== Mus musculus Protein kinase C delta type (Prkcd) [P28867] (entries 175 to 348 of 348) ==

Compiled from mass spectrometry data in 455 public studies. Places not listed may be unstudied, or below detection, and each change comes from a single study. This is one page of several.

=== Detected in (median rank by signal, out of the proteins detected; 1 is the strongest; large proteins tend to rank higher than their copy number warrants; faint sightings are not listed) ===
- cardiac outflow tract: no. 2700 of 6200 (1 study)
- cytotoxic T cells: no. 2800 of 6700 (4 studies, 2700 to 3300)
- visceral adipose tissue: no. 3200 of 8700 (1 study)
- kidney glomerulus: no. 3200 of 8800 (1 study)
- NIH-3T3 cells: no. 2900 of 6800 (3 studies, 2200 to 3400)
- posterior presomitic mesoderm: no. 3000 of 7400 (1 study)
- MEF cells: no. 2500 of 5100 (1 study)
- kidney tubules: no. 2800 of 6100 (2 studies, 2500 to 3000)
- RAW264.7 cells (Mus musculus with Streptococcus suis): no. 1900 of 2800 (1 study)
- right atrium: no. 2700 of 5500 (2 studies, 2000 to 3300)
- heart: no. 2700 of 5700 (4 studies, 1800 to 3200)
- hippocampus: no. 2600 of 5200 (19 studies, middle half 2200 to 3500)
- GT1-7 cells: no. 2200 of 3700 (1 study)
- CD8+ T cells: no. 3100 of 6700 (11 studies, middle half 2500 to 3400)
- neocortex: no. 2700 of 5100 (1 study)
- γδT17 cells: no. 2900 of 6100 (1 study)
- KPK cells: no. 2300 of 3700 (1 study)
- midbrain: no. 2700 of 5100 (1 study)
- subcutaneous white adipose tissue: no. 3000 of 6100 (3 studies, 2600 to 3200)
- sperm: no. 2600 of 4600 (2 studies, 2500 to 2700)
- glomeruli: no. 3800 of 9700 (1 study)
- gonadal adipose tissue: no. 3100 of 6400 (1 study)
- mIMCD-3 cells: no. 2800 of 5100 (2 studies, 2600 to 3000)
- skeletal muscle: no. 2700 of 4600 (5 studies, 1300 to 5300)
- kidney medullary cells: no. 2500 of 4200 (1 study)
- left atrium: no. 2800 of 5300 (2 studies, 2400 to 3300)
- quadriceps muscle: no. 2700 of 4700 (2 studies, 2200 to 3200)
- dentate gyrus: no. 2700 of 4700 (1 study)
- tenocytes: no. 3100 of 6200 (1 study)
- epididymal white adipose tissue: no. 3000 of 5500 (4 studies, 1900 to 3500)
- T-cell blasts: no. 2600 of 4100 (1 study)
- liver: no. 3300 of 6200 (22 studies, middle half 2800 to 3600)
- Th17 cells: no. 3300 of 6000 (1 study)
- glomerulus: no. 3300 of 6100 (3 studies, 2900 to 4000)
- hypothalamus: no. 3400 of 6300 (5 studies, 1600 to 4700)
- subcutaneous adipose tissue: no. 4000 of 8700 (1 study)
- pancreatic epithelial cells: no. 3200 of 5400 (1 study)
- bEnd.3 cells: no. 3200 of 5600 (1 study)
- pancreas: no. 3800 of 7400 (2 studies, 3600 to 3900)
- gastruloids: no. 3400 of 5500 (1 study)
- left ventricle: no. 3300 of 5100 (2 studies, 2700 to 3900)
- brain endothelial cells: no. 3900 of 7200 (1 study)
- brown adipose tissue: no. 3900 of 7000 (2 studies, 3200 to 4600)
- diaphragm: no. 3700 of 6100 (1 study)
- calvarial osteoblasts: no. 3300 of 4800 (1 study)
- embryonic stem cells: no. 4000 of 7200 (6 studies, 3000 to 4300)
- activated splenocytes: no. 3400 of 5000 (1 study)
- Neuro-2a cells: no. 4200 of 7200 (2 studies, 3800 to 4600)
- head: no. 3800 of 5800 (1 study)
- pluripotent stem cells: no. 4300 of 7000 (1 study)
- adipose tissue: no. 4200 of 6500 (1 study)
- C2C12 cells: no. 4600 of 7200 (1 study)
- hepatocytes: no. 4800 of 7700 (2 studies, 4500 to 5100)
- testis: no. 5300 of 8400 (3 studies, 4600 to 6200)
- B16-F10 cells: no. 5200 of 7400 (1 study)

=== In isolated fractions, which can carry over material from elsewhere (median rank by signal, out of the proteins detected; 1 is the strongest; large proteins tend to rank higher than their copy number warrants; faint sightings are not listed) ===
- bone marrow, cytoplasm: no. 370 of 7300 (1 study)
- bone marrow neutrophils, neutrophil extracellular traps: no. 430 of 4600 (1 study)
- bone marrow, membranes: no. 710 of 8500 (1 study)
- spleen, integral membranes: no. 390 of 2200 (1 study)
- bone marrow neutrophils, neutrophil extracellular traps (Mus musculus with SFTS virus): no. 590 of 4200 (1 study)
- intestine, integral membranes: no. 440 of 1900 (1 study)
- MH-S cells, extracellular vesicles: no. 680 of 4300 (1 study)
- small intestinal epithelial cells, membranes: no. 850 of 6400 (1 study)
- bone marrow-derived dendritic cells, phagosomes: no. 590 of 2300 (1 study)
- RAW264.7 cells, phagosomes: no. 660 of 2800 (1 study)
- bone marrow-derived macrophages, phagosomes: no. 580 of 2100 (1 study)
- E0771 LM2 cells, plasma membrane: no. 760 of 3300 (1 study)
- lung, extracellular vesicles: no. 720 of 2600 (1 study)
- cerebral cortex, cytosol: no. 1300 of 8200 (1 study)
- cerebral cortex, synaptoneurosomes: no. 1400 of 8600 (1 study)
- brain, synaptic vesicles: no. 920 of 3100 (1 study)
- mesothelial cells, membranes: no. 1300 of 6000 (1 study)
- striatum, synaptosomes: no. 1600 of 7800 (1 study)
- small intestinal epithelial cells, cytosol: no. 1500 of 4900 (1 study)
- gonadal white adipocytes, culture medium: no. 1900 of 6900 (1 study)
- brain microvessels, microvascular fragments: no. 2200 of 9100 (1 study)
- cerebral cortex, synaptosomes: no. 2200 of 8100 (1 study)

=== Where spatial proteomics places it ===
- cytoplasm: liver

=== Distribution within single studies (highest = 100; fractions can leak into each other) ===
- brain 100, kidney 90, liver 43
- intestinal villus 100, intestinal smooth muscle 28, intestinal crypt (Paneth cell-enriched) 8
- lung 100, spleen 85, thymus 27, kidney 26
- MII oocytes 100, late 1-cell embryo 95, 8-cell embryo 89, 4-cell embryo 84, down to blastocyst 39
- cultured microglia 100, microglia 95, BV-2 cells 36
- brain 100, kidney 75, liver 34
- stomach 100, bone marrow 76, lung 66, large intestine 63, down to gonadal adipose tissue 26
- dorsal root ganglion 100, sciatic nerve 28, paw skin 19, dorsal spinal cord 11
- striatum 100, septum 54, frontal cortex 46, tectum 38, down to olfactory bulb 5
- fractions of 4T1 cells: large extracellular vesicles 100, 2800 g pellet 60, small extracellular vesicles 50, motile vesicles 31, down to blebbisomes 25

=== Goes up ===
- subcellular fractions of mouse Ba/F3 cells expressing FLT3-ITD in the juxtamembrane domain | midostaurin (100 nM, 24 h) vs untreated | 3.1× (n=4)
- bone marrow-derived macrophages differentiated in vitro with M-CSF from C57BL/6J mice | LPS (10 ng/ml, 24 h) vs untreated | 1.6× (n=4)
- brain of C57BL/6J mice | 4 weeks vs 1 week of age | 2.3× (n=9)
- interscapular brown adipose tissue of mice | high-fat diet vs normal chow diet | 1.4× (n=4)
- cultured mouse cells with wild-type ZNG1 | Beng50 vs untreated, wild-type cells | 1.9× (n=4)
- epididymal visceral white adipose tissue of mice | 8 weeks high-fat diet vs 8 weeks regular chow | 3.2× (n=5)
- epididymal visceral white adipose tissue of mice | 4 weeks high-fat diet then 4 weeks chow vs 8 weeks regular chow | 3.5× (n=5)
- medium conditioned for 24 h by gonadal white adipose tissue adipocytes from high-fat-diet-fed mice | medium from Atg7 knockout adipocytes vs medium from wild type adipocytes, both on high-fat diet | 1.8× (n=4)
- hearts of mice | Rbm20-R636Q homozygous (DCM) vs wild type, both given PBS | 1.5× (n=4)
- NP-40 soluble fraction of left ventricles of 14-17 week old mice | Rbm20 P635L knock-in vs wild type | 1.5× (n=6)
- NP-40 soluble fraction of left ventricles of 14-17 week old mice | Rbm20 R636Q knock-in vs wild type | 1.6× (n=6)
- neutrophils differentiated from mouse Hoxb8 cells for 4 days vs mouse Hoxb8 cell-derived progenitors, before differentiation | day 4 neutrophils vs day 0 progenitors, control cells | 4.8× (n=3)
- immortalized adult-derived mouse microglial (IMG) cells | LPS (24 h) vs untreated, in wild type cells | 1.7× (n=3)
- immortalized bone-marrow-derived macrophages from mice | extracellular Kdo2-lipid A (1 ng/mL, 24 h) vs untreated | 1.5× (n=3)
- immortalized bone-marrow-derived macrophages from mice | Pam3CSK4 priming then transfected Kdo2-lipid A vs untreated | 1.8× (n=3)
- mini-gut organoids grown from mouse Lgr5+ intestinal stem cells in Matrigel | differentiated enterocyte-like state (Wnt inhibition with IWP-2) vs crypt-like state (Wnt stimulation with CHIR99021) | 1.5× (n=3)
- mini-gut organoids grown in Matrigel from mouse Lgr5+ intestinal stem cells | differentiated (Wnt inhibition, IWP-2) vs crypt-like (Wnt stimulation, CHIR99021) | 1.5× (n=3)
- kidney of adult mice | unilateral ureteral obstruction vs sham operation | 3.2× (n=5)
- liver of mice | CDAHFD vs regular chow | 1.7× (n=6)
- liver of male C57BL/6 mice | CCl4 vs olive oil control | 1.6× (n=3)
- livers of adult female mice after 24 h fasting | hepatocyte Tsc1 knockout with RagA GTP vs wild type | 1.4× (n=4)
- cytoplasmic fraction of livers from 3-month-old C57BL/6 mice | hepatocyte-specific Atg7 knockout vs control | 6.1×
- distant normal liver tissue of mice with hepatocellular carcinoma | HCC recurrence vs no recurrence | quantified only in Recurrent (n=7)
- lung of adult male C57BL/6 mice | LPS vs saline control | 2.1× (n=3)
- lung tissue of mice | bleomycin vs saline, in Vcan heterozygous mice | 1.9× (n=3)
- mouse macrophages in culture | Neisseria OMVs (50 µg/mL, 24 h) vs PBS | 1.6× (n=3)
- mouse embryonic fibroblast (MEF) cells | osmotic stress (sucrose 450 mosm/L, 24 h) vs control medium, both mock transfected | 1.6× (n=5)
- oocytes isolated from mouse ovaries | postnatal day 5 vs day 2 | 2.3× (n=6)
- pancreas of mice | cerulein-induced acute pancreatitis vs sham | 1.6× (n=6)
- preosteoclasts derived from mouse bone marrow cells cultured with M-CSF | RANKL vs no RANKL, both with M-CSF and arginine | 1.5× (n=4)
- phagosomes isolated from RAW264.7 mouse macrophages | IFN-γ activation vs resting | 1.9× (n=3)
- sorted blood reticulocytes of mice | Ube2h conditional knockout (Vav1-Cre) vs wild type | 1.4× (n=3)
- right ventricle of mice | Pkp2 conditional knockout vs control | 1.5× (n=5)
- sorted male germ cells from mouse testis | early pachytene vs zygotene spermatocytes | 1.7× (n=3)
- spleen of C57BL/6J mice | 4 weeks vs 1 week of age | 2.4× (n=10)

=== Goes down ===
- primary B cells from mouse lymph nodes, activated in culture | LPS + IL-4 stimulation vs naive | 1.5× (n=3)
- primary B cells from mouse lymph nodes | activated vs naive | 2.4× (n=3)
- CD19+ B cells sorted from lymph nodes of adult C57BL/6 mice | LPS and IL-4 (24 h) vs naive | 1.5× (n=3)
- splenic CD23+ B cells from mice, purified and stimulated in vitro | TLR9 ligand added vs none, in wild-type B cells stimulated with anti-IgM and anti-CD40 | 1.4× (n=4)
- splenic CD23+ B cells from mice, purified and stimulated in vitro | TLR9 ligand added vs none, in Rock1 knockout B cells stimulated with anti-IgM and anti-CD40 | 1.4× (n=4)
- B cells purified from lymph nodes of adult C57BL/6 mice | anti-CD40 + IL-4 (40 h) vs naive | 1.8× (n=3)
- B cells purified from lymph nodes of adult C57BL/6 mice | anti-IgM + anti-CD40 + IL-4 (40 h) vs naive | 1.8× (n=3)
- B cells purified from lymph nodes of adult C57BL/6 mice | anti-IgM + IL-4 (40 h) vs naive | 1.7× (n=3)
- cortex and hippocampus of mouse brain | Lamp2a knockout vs wild type | 2.1× (n=3)
- EpCAM+ colonic epithelial cells sorted from distal colon of C57BL/6 mice | wild-type C. rodentium-attached cells (6 dpi) vs uninfected | 3.8× (n=3)
- EpCAM+ colonic epithelial cells sorted from distal colon of C57BL/6 mice | CRM12 C. rodentium-attached cells (6 dpi) vs uninfected | 2.9× (n=3)
- mouse E14Tg2a embryonic stem cells | serum/LIF steady state vs 2iL ground state | 1.8× (n=3)
- immortalized mouse macrophages with CRISPR MARCKS knockout | LPS (6 h) vs untreated, in MARCKS knockout cells | 1.9× (n=3)
- immortalized mouse macrophages with CRISPR MARCKS knockout | LPS (24 h) vs untreated, in MARCKS knockout cells | 1.6× (n=3)
- intestinal epithelial cells isolated from the colon of mice | wild-type Citrobacter rodentium infection vs uninfected | 1.8× (n=2)
- conditioned medium of cultured mouse keratinocytes co-cultured with dermal fibroblasts | Foxn1 overexpression in keratinocytes vs GFP control, both in hypoxia | 2.8×
- liver of female Lal-/- (lysosomal acid lipase-deficient) mice | lanifibranor (30 mg/kg, 21 days) vs vehicle | 1.5× (n=4)
- CD11b-positive microglia isolated from cerebrum of mice | APP NL-G-F knock-in vs wild type, 6 months old | 1.5× (n=3)
- CD11b-positive microglia isolated from cerebrum of mice | APP NL-G-F knock-in vs wild type, 12 months old | 1.9× (n=3)
- oocyte-like cells (mini-oocytes) induced in culture from mouse embryonic stem cells vs fully grown oocytes collected from ovaries of mice | 4F mini-oocytes (day 21) vs in vivo fully grown oocytes | 3.1× (n=3)
- oocyte-like cells (mini-oocytes) induced in culture from mouse embryonic stem cells vs fully grown oocytes collected from ovaries of mice | 8F mini-oocytes (day 21) vs in vivo fully grown oocytes | 2.7× (n=3)
- sorted male germ cells from mouse testis | zygotene vs leptotene spermatocytes | 4.8× (n=3)
- subcutaneous white adipose tissue of male C57BL/6J mice | cold (5 °C) vs thermoneutral (30 °C), 3 weeks | 1.6× (n=5)

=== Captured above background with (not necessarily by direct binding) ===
- chromatin immunoprecipitates from formaldehyde-crosslinked lung of C57BL/6N mice | BMAL1 pull-down vs IgG control, ZT7 | quantified only in BMAL1 ZT7 (n=3)
- streptavidin pull-downs from plantar paw skin of adult mice fed biotin water | Advillin-Cre TurboID vs Cre-negative control, both given biotin water | quantified only in TurboID peripheral terminals (n=9)

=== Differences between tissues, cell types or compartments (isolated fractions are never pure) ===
- extracellular vesicles from mouse 4T1 breast cancer cells | MoVes vs large EVs | 3.7× lower (n=3)
- Mus musculus | isolated brain endothelial cells vs full brain tissue | 3.2× lower (n=4)
- Mus musculus | cerebellum vs frontal cortex | 2.1× lower (n=8)
- Mus musculus | GFP-positive interneurons vs GFP-negative cells, both from sham mice | 2.9× lower (n=6)
- Mus musculus | dorsal spinal cord vs dorsal root ganglia | 9.4× lower (n=6)
- Mus musculus | hippocampus vs cerebral cortex | 2.1× lower (n=16)
- laser-capture microdissected regions of mouse small intestine | crypt region (Paneth cell-enriched) vs villi | 13× lower (n=3)
- Mus musculus | kidney vs brain | 1.4× lower (n=2)
- Mus musculus nuclear extract | kidney vs liver, ZT10 | 3.3× higher (n=3)
- Mus musculus | liver vs brain | 2.3× lower (n=2)
- Mus musculus | liver vs brain | 3× lower (n=2)
- Mus musculus | lung vs kidney | 3.2× higher (n=3)
- Mus musculus nuclear extract | lung vs liver, ZT7 | 3.3× higher (n=3)
- Mus musculus nuclear extract | lung vs liver, ZT10 | 4.7× higher (n=3)
- mouse neural stem cells | nucleus vs whole cell input | 1.8× lower (n=4)
- Mus musculus | pDC vs cDC1 | 2× higher (n=4)
- Mus musculus | pDC vs cDC2 | 1.6× higher (n=4)
- Mus musculus | preCFU-E vs preMegE, both wild type | 1.8× lower (n=3)
- heart tissue of mice | right atrium vs right ventricle | 1.8× higher (n=3)
- Mus musculus T-cell blasts | exosomes vs parental cell lysate | 4.3× higher (n=3)
- Mus musculus | thymus vs spleen | 3.6× lower (n=3)

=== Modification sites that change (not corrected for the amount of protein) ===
- S643 phosphorylation (P28867): mouse 3T3-L1 adipocytes differentiated in culture | dexamethasone vs untreated, both insulin-stimulated | 1.6× higher (n=4)
- S643 phosphorylation (P28867): mouse Ba/F3 cells expressing FLT3-ITD with the insertion in the juxtamembrane domain | quizartinib (24 h) vs untreated | 1.8× higher (n=4)
- S643 phosphorylation (P28867): quiescent primary lung fibroblasts from mice, grown to confluence in culture | 32 °C vs 37 °C, both in 350 mOsm/l medium | 1.9× lower (n=2)
- S652 phosphorylation (P28867): mouse Ba/F3 pro-B cells expressing JAK2 | ruxolitinib and EPO vs EPO alone, wild-type JAK2 | 1.7× higher (n=4)
- T141 phosphorylation (P28867): mouse NMuMG mammary epithelial cells stably expressing the indicated construct | Fgfr2 lacking exon 18 overexpression vs GFP | 1.7× higher (n=4)